Effect of the TDO2 inhibitor 680C91 on human MDA-MB-453 breast cancer cell metabolites in forced suspension culture, 24 h

MDA-MB-453 breast cancer cells, grown in medium whose tryptophan was replaced with a fully 13C-labelled form, were kept in forced suspension on poly-HEMA-coated plates to mimic anchorage-independent survival. They were treated for 24 hours with 680C91, a selective inhibitor of tryptophan 2,3-dioxygenase (TDO2), or with DMSO vehicle. TDO2 performs the first step of tryptophan breakdown, to N-formylkynurenine, which is then converted to kynurenine. Metabolites in cell pellets were measured by reversed-phase LC-MS in positive ion mode.

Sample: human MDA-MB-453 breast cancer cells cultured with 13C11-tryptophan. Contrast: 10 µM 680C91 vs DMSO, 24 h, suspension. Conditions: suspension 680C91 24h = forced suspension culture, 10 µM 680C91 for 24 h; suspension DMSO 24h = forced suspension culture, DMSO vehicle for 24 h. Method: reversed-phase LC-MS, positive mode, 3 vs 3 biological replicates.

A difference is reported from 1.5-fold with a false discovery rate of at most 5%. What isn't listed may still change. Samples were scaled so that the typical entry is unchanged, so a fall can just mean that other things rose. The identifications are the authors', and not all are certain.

Of 79 compounds tested, none was higher and 1 lower in “suspension 680C91 24h” than in “suspension DMSO 24h”.

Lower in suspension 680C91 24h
compound	fold
5-Hydroxyindoleacetic acid	7.5x

5-Hydroxyindoleacetic acid, an indole derived from tryptophan through the serotonin route, falls 7.5-fold. Identification rests on mass and retention time, so an isomeric indole cannot be fully excluded.